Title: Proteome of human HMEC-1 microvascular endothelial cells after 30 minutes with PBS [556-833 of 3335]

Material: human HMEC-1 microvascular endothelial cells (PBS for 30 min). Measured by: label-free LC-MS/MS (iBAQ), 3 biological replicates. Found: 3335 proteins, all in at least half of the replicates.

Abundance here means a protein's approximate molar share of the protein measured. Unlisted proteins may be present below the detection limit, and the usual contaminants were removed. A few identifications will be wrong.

MAPK1 (Mitogen-activated protein kinase 1): 0.028%; WARS1 (Tryptophan--tRNA ligase, cytoplasmic): 0.028%; CDV3 (Protein CDV3 homolog): 0.028%; PFDN4 (Prefoldin subunit 4): 0.028%; PAFAH1B1 (Platelet-activating factor acetylhydrolase IB subunit beta): 0.028%; PLOD2 (Procollagen-lysine,2-oxoglutarate 5-dioxygenase 2): 0.027%; TXNL1 (Thioredoxin-like protein 1): 0.027%; ILF2 (Interleukin enhancer-binding factor 2): 0.027%; DPYSL3 (Dihydropyrimidinase-related protein 3): 0.027%; RPS27L (Ribosomal protein eS27-like): 0.027%; ATP5PO (ATP synthase peripheral stalk subunit OSCP, mitochondrial): 0.027%; UGP2 (UTP--glucose-1-phosphate uridylyltransferase): 0.027%; G3BP2 (Ras GTPase-activating protein-binding protein 2): 0.027%; MYO1C (Unconventional myosin-Ic): 0.027%; ATIC (Bifunctional purine biosynthesis protein ATIC): 0.027%; LMAN1 (Protein ERGIC-53): 0.027%; ACLY (ATP-citrate synthase): 0.027%; KARS1 (Lysine--tRNA ligase): 0.027%; EIF4E (Eukaryotic translation initiation factor 4E): 0.027%; EIF4G1 (Eukaryotic translation initiation factor 4 gamma 1): 0.027%; AARS1 (Alanine--tRNA ligase, cytoplasmic): 0.027%.
MRPL12 (Large ribosomal subunit protein bL12m): 0.027%; RARS1 (Arginine--tRNA ligase, cytoplasmic): 0.027%; PUF60 (Poly(U)-binding-splicing factor PUF60): 0.027%; BUB3 (Mitotic checkpoint protein BUB3): 0.026%; HADHB (Trifunctional enzyme subunit beta, mitochondrial): 0.026%; SCRN1 (Secernin-1): 0.026%; FH (Fumarate hydratase, mitochondrial): 0.026%; VCL (Vinculin): 0.026%; ERP29 (Endoplasmic reticulum resident protein 29): 0.026%; PSMC6 (26S proteasome regulatory subunit 10B): 0.026%; GSTM3 (Glutathione S-transferase Mu 3): 0.026%; LUC7L2 (Putative RNA-binding protein Luc7-like 2): 0.026%; GARS1 (Glycine--tRNA ligase): 0.026%; KIF5B (Kinesin-1 heavy chain): 0.026%; EIF3G (Eukaryotic translation initiation factor 3 subunit G): 0.026%; ATP5F1C (ATP synthase F(1) complex subunit gamma, mitochondrial): 0.026%; DCTN2 (Dynactin subunit 2): 0.026%; SDCBP (Syntenin-1): 0.026%; DARS1 (Aspartate--tRNA ligase, cytoplasmic): 0.026%; CNN2 (Calponin-2): 0.026%; ETFB (Electron transfer flavoprotein subunit beta): 0.026%.
PFAS (Phosphoribosylformylglycinamidine synthase): 0.025%; COPA (Coatomer subunit alpha): 0.025%; GLRX3 (Glutaredoxin-3): 0.025%; USP14 (Ubiquitin carboxyl-terminal hydrolase 14): 0.025%; UGDH (UDP-glucose 6-dehydrogenase): 0.025%; UFM1 (Ubiquitin-fold modifier 1): 0.025%; DPM3 (Dolichol-phosphate mannosyltransferase subunit 3): 0.025%; IPO5 (Importin-5): 0.025%; ACAT1 (Acetyl-CoA acetyltransferase, mitochondrial): 0.025%; NRAS (GTPase NRas): 0.025%; TMED10 (Transmembrane emp24 domain-containing protein 10): 0.025%; SPTAN1 (Spectrin alpha chain, non-erythrocytic 1): 0.025%; TRMT112 (Multifunctional methyltransferase subunit TRM112-like protein): 0.025%; SEC61B (Protein transport protein Sec61 subunit beta): 0.025%; SSR4 (Translocon-associated protein subunit delta): 0.025%; RPA1 (Replication protein A 70 kDa DNA-binding subunit): 0.025%; DDAH1 (N(G),N(G)-dimethylarginine dimethylaminohydrolase 1): 0.025%; PRPS1 (Ribose-phosphate pyrophosphokinase 1): 0.025%; ACADVL (Very long-chain specific acyl-CoA dehydrogenase, mitochondrial): 0.025%; ERO1A (ERO1-like protein alpha): 0.025%; PSMD10 (26S proteasome non-ATPase regulatory subunit 10): 0.025%.
SERPINE1 (Plasminogen activator inhibitor 1): 0.025%; ATL3 (Atlastin-3): 0.025%; ATP5MG (ATP synthase F(0) complex subunit g, mitochondrial): 0.025%; PSMD1 (26S proteasome non-ATPase regulatory subunit 1): 0.024%; NAPA (Alpha-soluble NSF attachment protein): 0.024%; GRHPR (Glyoxylate reductase/hydroxypyruvate reductase): 0.024%; SNX12 (Sorting nexin-12): 0.024%; PITPNB (Phosphatidylinositol transfer protein beta isoform): 0.024%; RPA2 (Replication protein A 32 kDa subunit): 0.024%; TSN (Translin): 0.024%; RALB (Ras-related protein Ral-B): 0.024%; ABCE1 (ATP-binding cassette sub-family E member 1): 0.024%; PSMD9 (26S proteasome non-ATPase regulatory subunit 9): 0.024%; GSN (Gelsolin): 0.024%; RANGAP1 (Ran GTPase-activating protein 1): 0.024%; EIF3D (Eukaryotic translation initiation factor 3 subunit D): 0.024%; TRIP6 (Thyroid receptor-interacting protein 6): 0.024%; NDRG1 (Protein NDRG1): 0.023%; RBBP4 (Histone-binding protein RBBP4): 0.023%; FHL2 (Four and a half LIM domains protein 2): 0.023%; USP5 (Ubiquitin carboxyl-terminal hydrolase 5): 0.023%.
COPG1 (Coatomer subunit gamma-1): 0.023%; DDOST (Dolichyl-diphosphooligosaccharide--protein glycosyltransferase 48 kDa subunit): 0.023%; PIN1 (Peptidyl-prolyl cis-trans isomerase NIMA-interacting 1): 0.023%; DNAJA1 (DnaJ homolog subfamily A member 1): 0.023%; GART (Trifunctional purine biosynthetic protein adenosine-3): 0.023%; HNRNPAB (Heterogeneous nuclear ribonucleoprotein A/B): 0.023%; FEN1 (Flap endonuclease 1): 0.023%; PAK2 (Serine/threonine-protein kinase PAK 2): 0.023%; ARL6IP5 (PRA1 family protein 3): 0.023%; VDAC2 (Non-selective voltage-gated ion channel VDAC2): 0.023%; MANF (Mesencephalic astrocyte-derived neurotrophic factor): 0.023%; ETFA (Electron transfer flavoprotein subunit alpha, mitochondrial): 0.023%; AP2B1 (AP-2 complex subunit beta): 0.023%; ACAA2 (3-ketoacyl-CoA thiolase, mitochondrial): 0.022%; GSPT1 (Eukaryotic peptide chain release factor GTP-binding subunit ERF3A): 0.022%; EIF3A (Eukaryotic translation initiation factor 3 subunit A): 0.022%; TMX1 (Thioredoxin-related transmembrane protein 1): 0.022%; ANXA4 (Annexin A4): 0.022%; RUVBL1 (RuvB-like 1): 0.022%; PDLIM5 (PDZ and LIM domain protein 5): 0.022%; PSMD13 (26S proteasome non-ATPase regulatory subunit 13): 0.022%.
CHMP5 (Charged multivesicular body protein 5): 0.022%; SNRPN/SNRPB (Small nuclear ribonucleoprotein-associated protein N): 0.022%; BLVRB (Flavin reductase (NADPH)): 0.022%; ATP1B3 (Sodium/potassium-transporting ATPase subunit beta-3): 0.022%; QARS1 (Glutamine--tRNA ligase): 0.022%; YARS1 (Tyrosine--tRNA ligase, cytoplasmic): 0.022%; HARS1 (Histidine--tRNA ligase, cytoplasmic): 0.022%; SPTBN1 (Spectrin beta chain, non-erythrocytic 1): 0.022%; VASP (Vasodilator-stimulated phosphoprotein): 0.022%; ACO2 (Aconitate hydratase, mitochondrial): 0.022%; EPB41L2 (Band 4.1-like protein 2): 0.022%; RAC2 (Ras-related C3 botulinum toxin substrate 2): 0.022%; SNRPC (U1 small nuclear ribonucleoprotein C): 0.022%; EIF4B (Eukaryotic translation initiation factor 4B): 0.022%; DLST (Dihydrolipoyllysine-residue succinyltransferase component of 2-oxoglutarate dehydrogenase complex, mitochondrial): 0.022%; LIMA1 (LIM domain and actin-binding protein 1): 0.021%; PPM1G (Protein phosphatase 1G): 0.021%; SEC13 (Protein SEC13 homolog): 0.021%; PSMD7 (26S proteasome non-ATPase regulatory subunit 7): 0.021%; SRM (Spermidine synthase): 0.021%; CPNE1 (Copine-1): 0.021%.
EIF3L (Eukaryotic translation initiation factor 3 subunit L): 0.021%; ACP1 (Low molecular weight phosphotyrosine protein phosphatase): 0.021%; AHSA1 (Activator of 90 kDa heat shock protein ATPase homolog 1): 0.021%; BID (BH3-interacting domain death agonist): 0.021%; ADK (Adenosine kinase): 0.021%; FBL (rRNA 2'-O-methyltransferase fibrillarin): 0.021%; RUVBL2 (RuvB-like 2): 0.021%; PHB1 (Prohibitin 1): 0.021%; KPNA4 (Importin subunit alpha-3): 0.021%; ATP5PB (ATP synthase peripheral stalk subunit b, mitochondrial): 0.021%; CPSF6 (Cleavage and polyadenylation specificity factor subunit 6): 0.021%; SH3BGRL (Adapter SH3BGRL): 0.021%; EPRS1 (Bifunctional glutamate/proline--tRNA ligase): 0.021%; SAE1 (SUMO-activating enzyme subunit 1): 0.021%; ARL6IP1 (ADP-ribosylation factor-like protein 6-interacting protein 1): 0.021%; EIF3H (Eukaryotic translation initiation factor 3 subunit H): 0.021%; ARF6 (ADP-ribosylation factor 6): 0.021%; CRYZ (Quinone oxidoreductase): 0.021%; THY1 (Thy-1 membrane glycoprotein): 0.021%; PYGB (Glycogen phosphorylase, brain form): 0.021%; PDCD6 (Programmed cell death protein 6): 0.021%.
SLC25A5 (ADP/ATP translocase 2): 0.021%; PSMB7 (Proteasome subunit beta type-7): 0.021%; ERP44 (Endoplasmic reticulum resident protein 44): 0.021%; DDX1 (ATP-dependent RNA helicase DDX1): 0.021%; PPP1CA (Serine/threonine-protein phosphatase PP1-alpha catalytic subunit): 0.021%; TMA7 (Translation machinery-associated protein 7): 0.021%; STOM (Stomatin): 0.021%; ADRM1 (Proteasomal ubiquitin receptor ADRM1): 0.021%; AIMP1 (Aminoacyl tRNA synthase complex-interacting multifunctional protein 1): 0.02%; G6PD (Glucose-6-phosphate 1-dehydrogenase): 0.02%; NAMPT (Nicotinamide phosphoribosyltransferase): 0.02%; ADSS2 (Adenylosuccinate synthetase isozyme 2): 0.02%; TARS1 (Threonine--tRNA ligase 1, cytoplasmic): 0.02%; PSMD3 (26S proteasome non-ATPase regulatory subunit 3): 0.02%; VAPA (Vesicle-associated membrane protein-associated protein A): 0.02%; MAP1LC3B/MAP1LC3B2 (Microtubule-associated protein 1 light chain 3 beta): 0.02%; ALDOC (Fructose-bisphosphate aldolase C): 0.02%; FDPS (Farnesyl pyrophosphate synthase): 0.02%; CAT (Catalase): 0.02%; COPB2 (Coatomer subunit beta'): 0.02%; RBM8A (RNA-binding protein 8A): 0.02%.
FASN (Fatty acid synthase): 0.02%; TXN2 (Thioredoxin, mitochondrial): 0.02%; SRSF11 (Serine/arginine-rich splicing factor 11): 0.02%; CBR3 (Carbonyl reductase [NADPH] 3): 0.02%; SF1 (Splicing factor 1): 0.02%; POLE3 (DNA polymerase epsilon subunit 3): 0.02%; EIF2S2 (Eukaryotic translation initiation factor 2 subunit 2): 0.02%; RAB8A (Ras-related protein Rab-8A): 0.02%; GET3 (ATPase GET3): 0.02%; PSMD6 (26S proteasome non-ATPase regulatory subunit 6): 0.02%; CAPRIN1 (Caprin-1): 0.019%; SNRPA1 (U2 small nuclear ribonucleoprotein A'): 0.019%; PGRMC2 (Membrane-associated progesterone receptor component 2): 0.019%; EIF3M (Eukaryotic translation initiation factor 3 subunit M): 0.019%; PSMD14 (26S proteasome non-ATPase regulatory subunit 14): 0.019%; EIF3C/EIF3CL (Eukaryotic translation initiation factor 3 subunit C): 0.019%; SUPT16H (FACT complex subunit SPT16): 0.019%; DBNL (Drebrin-like protein): 0.019%; AP2S1 (AP-2 complex subunit sigma): 0.019%; HMGN2 (Non-histone chromosomal protein HMG-17): 0.019%; ALYREF (THO complex subunit 4): 0.019%.
DHX9 (ATP-dependent RNA helicase A): 0.019%; CORO1B (Coronin-1B): 0.019%; ITPA (Inosine triphosphate pyrophosphatase): 0.019%; NIBAN2 (Protein Niban 2): 0.019%; CTSB (Cathepsin B): 0.019%; PHGDH (D-3-phosphoglycerate dehydrogenase): 0.019%; CTNNA1 (Catenin alpha-1): 0.019%; XPO1 (Exportin-1): 0.019%; ATP5MF (ATP synthase F(0) complex subunit f, mitochondrial): 0.019%; GPX1 (Glutathione peroxidase 1): 0.019%; SERPINB9 (Serpin B9): 0.019%; TTC1 (Tetratricopeptide repeat protein 1): 0.019%; RNPEP (Aminopeptidase B): 0.019%; GLOD4 (Glyoxalase domain-containing protein 4): 0.019%; HDLBP (Vigilin): 0.019%; RRM1 (Ribonucleoside-diphosphate reductase large subunit): 0.019%; GBE1 (1,4-alpha-glucan-branching enzyme): 0.019%; BAX (Apoptosis regulator BAX): 0.019%; CIRBP (Cold-inducible RNA-binding protein): 0.019%; HCLS1 (Hematopoietic lineage cell-specific protein): 0.019%; GRPEL1 (GrpE protein homolog 1, mitochondrial): 0.019%.
SBDS (Ribosome maturation protein SBDS): 0.019%; UBA2 (SUMO-activating enzyme subunit 2): 0.018%; SRSF9 (Serine/arginine-rich splicing factor 9): 0.018%; PRKAR1A (cAMP-dependent protein kinase type I-alpha regulatory subunit): 0.018%; GMPS (GMP synthase [glutamine-hydrolyzing]): 0.018%; UROD (Uroporphyrinogen decarboxylase): 0.018%; AKR7A2 (Aflatoxin B1 aldehyde reductase member 2): 0.018%; GMFB (Glia maturation factor beta): 0.018%; HMGA1 (High mobility group protein HMG-I/HMG-Y): 0.018%; SLIRP (SRA stem-loop-interacting RNA-binding protein, mitochondrial): 0.018%; DNAJB4 (DnaJ homolog subfamily B member 4): 0.018%; SEC23A (Protein transport protein Sec23A): 0.018%; SUCLG1 (Succinate--CoA ligase [ADP/GDP-forming] subunit alpha, mitochondrial): 0.018%; BCAP31 (B-cell receptor-associated protein 31): 0.018%; VPS35 (Vacuolar protein sorting-associated protein 35): 0.018%; DYNC1I2 (Cytoplasmic dynein 1 intermediate chain 2): 0.018%; CZIB (CXXC motif containing zinc binding protein): 0.018%; GNPNAT1 (Glucosamine 6-phosphate N-acetyltransferase): 0.018%; PAPSS2 (Bifunctional 3'-phosphoadenosine 5'-phosphosulfate synthase 2): 0.018%; SF3A2 (Splicing factor 3A subunit 2): 0.018%; PCNP (PEST proteolytic signal-containing nuclear protein): 0.018%.
H2BC21/H2BC3/H2BC17/… (Histone H2B type 2-E): 0.018%; SLC25A3 (Solute carrier family 25 member 3): 0.018%; CAND1 (Cullin-associated NEDD8-dissociated protein 1): 0.018%; SH3GL1 (Endophilin-A2): 0.018%; IDH2 (Isocitrate dehydrogenase [NADP], mitochondrial): 0.018%; UBAP2L (Ubiquitin-associated protein 2-like): 0.018%; DDX17 (Probable ATP-dependent RNA helicase DDX17): 0.017%; SQSTM1 (Sequestosome-1): 0.017%; IDH1 (Isocitrate dehydrogenase [NADP] cytoplasmic): 0.017%; EHD1 (EH domain-containing protein 1): 0.017%; EPB41L3 (Band 4.1-like protein 3): 0.017%; ADISSP (Adipose-secreted signaling protein): 0.017%; ATP2A2 (Sarcoplasmic/endoplasmic reticulum calcium ATPase 2): 0.017%; MYL9 (Myosin regulatory light polypeptide 9): 0.017%; PSMD12 (26S proteasome non-ATPase regulatory subunit 12): 0.017%; MARCKS (Myristoylated alanine-rich C-kinase substrate): 0.017%; PXN (Paxillin): 0.017%; PGLS (6-phosphogluconolactonase): 0.017%; ELAVL1 (ELAV-like protein 1): 0.017%; HNRNPL (Heterogeneous nuclear ribonucleoprotein L): 0.017%; VTA1 (Vacuolar protein sorting-associated protein VTA1 homolog): 0.017%.
PGM2 (Phosphopentomutase): 0.017%; DDX6 (Probable ATP-dependent RNA helicase DDX6): 0.017%; FARSA (Phenylalanine--tRNA ligase alpha subunit): 0.017%; LTA4H (Leukotriene A-4 hydrolase): 0.017%; TWF1 (Twinfilin-1): 0.017%; ETF1 (Eukaryotic peptide chain release factor subunit 1): 0.017%; TP53I3 (Quinone oxidoreductase PIG3): 0.017%; MAP2K1 (Dual specificity mitogen-activated protein kinase kinase 1): 0.017%; KTN1 (Kinectin): 0.017%; NAA50 (N-alpha-acetyltransferase 50): 0.017%; TMEM43 (Transmembrane protein 43): 0.017%; RAB18 (Ras-related protein Rab-18): 0.017%; EIF3B (Eukaryotic translation initiation factor 3 subunit B): 0.017%; NUP62 (Nuclear pore glycoprotein p62): 0.017%; ILF3 (Interleukin enhancer-binding factor 3): 0.017%; AKR1A1 (Aldo-keto reductase family 1 member A1): 0.017%; MOB1A/MOB1B (MOB kinase activator 1A): 0.017%; LSM2 (U6 snRNA-associated Sm-like protein LSm2): 0.017%; RDX (Radixin): 0.016%; PPIH (Peptidyl-prolyl cis-trans isomerase H): 0.016%; DNAJC9 (DnaJ homolog subfamily C member 9): 0.016%.
BRK1 (Protein BRICK1): 0.016%; SEPTIN9 (Septin-9): 0.016%; EHD2 (EH domain-containing protein 2): 0.016%; MCM6 (DNA replication licensing factor MCM6): 0.016%; HYOU1 (Hypoxia up-regulated protein 1): 0.016%.